== Proteins identified in soy ingredients made from soybean (Glycine max) seeds ==

Several commercial-type soy ingredients made from soybean seeds were extracted in a urea buffer, digested with trypsin and analysed by shotgun LC-MS/MS. The work aimed to find peptides that could serve as markers for detecting soy, a major food allergen, in processed foods such as cookies. Soybean seeds store most of their protein as two globulin families, the 7S beta-conglycinins and the 11S glycinins.

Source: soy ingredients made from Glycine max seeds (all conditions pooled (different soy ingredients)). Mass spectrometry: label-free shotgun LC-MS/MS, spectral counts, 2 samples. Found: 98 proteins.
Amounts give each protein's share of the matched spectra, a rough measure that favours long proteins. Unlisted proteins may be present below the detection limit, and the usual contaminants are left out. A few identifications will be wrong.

Beta-conglycinin alpha subunit 1 (CG-3): 11%; Glycinin G1 (GY1): 8.3%; Glycinin G4 (GY4): 8.1%; Beta-conglycinin alpha' subunit (CG-1): 5.7%; Glycinin G2 (GY2): 5.6%; Beta-conglycinin beta subunit 2 (CG-4): 5%; Cupin type-1 domain-containing protein (LOC100787186): 4.1%; Cupin type-1 domain-containing protein (GLYMA_13G123500): 3.7%; Lipoxygenase (Lx3): 3.4%; Trypsin inhibitor A (KTI3): 2.9%; Basic 7S globulin (BG): 2.6%; Lipoxygenase (Lx1): 2.4%; Maturing seed protein (P34): 2%; 2S seed storage albumin protein (P19594): 1.9%; Glycinin G3 (GY3): 1.8%; Oleosin (P89): 1.6%; Lectin (LE1): 1.6%; alcohol dehydrogenase (LOC100775490): 1.4%; Allergen Gly m Bd 28K (Q9AVK8): 1.4%; Kunitz-type trypsin inhibitor KTI1 (KTI1): 1.3%; Cupin type-1 domain-containing protein (GLYMA_02G145700): 1.2%; Dehydrin (GLYMA_09G185500): 1.1%; Seed maturation protein PM25 (PM25): 0.99%; Napin-type 2S albumin 1 (LOC547892): 0.96%; Basic 7S globulin 2 (Q8RVH5): 0.94%; Lipoxygenase (LOX2): 0.93%.
Seed maturation protein PM31 (PM31): 0.92%; Glyceraldehyde-3-phosphate dehydrogenase (GAPC1): 0.91%; Uncharacterized protein (LOC100809384): 0.91%; Cupin type-1 domain-containing protein (GLYMA_10G246500): 0.89%; Formate dehydrogenase, mitochondrial (LOC100794313): 0.85%; P24 oleosin isoform B (P29531): 0.75%; Late embryogenesis abundant protein ECP63-like domain-containing protein (LOC100786618): 0.67%; Bowman-Birk type proteinase inhibitor D-II (P01064): 0.62%; Seed maturation protein PM30 (PM30): 0.61%; Uncharacterized protein (LOC100807147): 0.59%; Protein disulfide-isomerase (LOC100788687): 0.48%; Seed biotin-containing protein SBP65 (SBP65): 0.48%; Oleosin (LOC100301903): 0.46%; Uncharacterized protein (LOC100798239): 0.4%; SMP domain-containing protein (LOC100809281): 0.39%; Protein SLE2 (SLE2): 0.38%; Cupin type-1 domain-containing protein (LOC100813415): 0.3%; SHSP domain-containing protein (LOC100500475): 0.29%; Probable bifunctional TENA-E protein (TENA_E): 0.29%; Seed biotin-containing protein SBP65 (GLYMA_06G283900): 0.28%; 35 kDa seed maturation protein (pGmPM18): 0.27%; Ca+2-binding EF hand protein (GmPM13): 0.27%; Bet v I/Major latex protein domain-containing protein (LOC100527731): 0.26%; Uncharacterized protein (LOC100306653): 0.25%; Beta-conglycinin beta subunit (CG-beta-1): 0.24%; Uncharacterized protein (LOC100305847): 0.24%.
Elongation factor 1-alpha (TEFS1): 0.23%; Gamma-interferon-inducible lysosomal thiol reductase (LOC100805754): 0.22%; Bowman-Birk type proteinase inhibitor (P01055): 0.21%; Annexin (GLYMA_11G153800): 0.21%; Seed maturation protein PM28 (PM28): 0.2%; Glutaredoxin-dependent peroxiredoxin (LOC100499771): 0.2%; Knottins-like domain-containing protein (LOC100306228): 0.18%; Dehydrin (lea-D-11): 0.18%; Malate dehydrogenase (LOC547963): 0.17%; Uncharacterized protein (LOC100500307): 0.16%; Oleosin (LOC100306353): 0.16%; Oleosin (GLYMA_06G078700): 0.13%; Late embryosis abundant group 4 protein PM9 (gGmpm9): 0.13%; Alcohol dehydrogenase 1 (LOC100801918): 0.13%; 51 kDa seed maturation protein (PGMPM10): 0.13%, found in 1 of 2; Beta-amylase (BMY1): 0.13%, found in 1 of 2; Seed maturation protein PM22 (PM22): 0.12%; Seed maturation protein PM24 (PM24): 0.12%; EF-hand domain-containing protein (LOC100792416): 0.12%; Peroxiredoxin (LOC100820616): 0.12%; DUF1264 domain-containing protein (LOC100306351): 0.12%; Glyceraldehyde-3-phosphate dehydrogenase (GAPDH): 0.12%; Cupin type-1 domain-containing protein (LOC100780895): 0.11%; Fructose-bisphosphate aldolase (LOC100783089): 0.1%; Nucleoside diphosphate kinase (LOC547709): 0.1%; Heat shock 70 kDa protein (HSP70): 0.1%.
Ribulose bisphosphate carboxylase large chain (rbcL): 0.094%; Non-specific lipid-transfer protein (LOC100815185): 0.091%; Peptidyl-prolyl cis-trans isomerase 1 (Cyp1): 0.09%; Late embryongenesis abundant protein (MP2): 0.089%, found in 1 of 2; Urease (Q7XAC5): 0.078%; Maturation protein pPM32 (PM32): 0.078%; Oleosin (GLYMA_05G004300): 0.076%, found in 1 of 2; RRM domain-containing protein (LOC100796543): 0.066%; Seed maturation protein PM34 (PM34): 0.065%; Acidic endochitinase (LOC547449): 0.053%; 40S ribosomal protein S18 (LOC100791227): 0.052%; Uncharacterized protein (LOC100817666): 0.052%; 5-methyltetrahydropteroyltriglutamate--homocysteine S-methyltransferase (LOC100807833): 0.051%, found in 1 of 2; Glyceraldehyde-3-phosphate dehydrogenase (LOC100782924): 0.051%, found in 1 of 2; Protein SLE1 (SLE1): 0.04%; Hydrophobic seed protein (P24337): 0.04%; Lea protein (LOC732637): 0.038%, found in 1 of 2; 11-beta-hydroxysteroid dehydrogenase-like 5 (LOC100795844): 0.038%, found in 1 of 2; Protein disulfide-isomerase (Gm pdil-1): 0.038%, found in 1 of 2; 18 kDa seed maturation protein (GMPM1): 0.038%, found in 1 of 2.

Beta-conglycinin subunits and glycinins dominate, as expected for soybean seed, followed by lipoxygenases, Kunitz trypsin inhibitors, lectin and oleosins. Several known soy allergens appear high in the ranking, including P34 (Gly m Bd 30K), Gly m Bd 28K and 2S albumins. Values are each protein's share of all spectra rather than absolute amounts, and they combine six ingredients, so the ranking reflects a mix of products rather than any single one.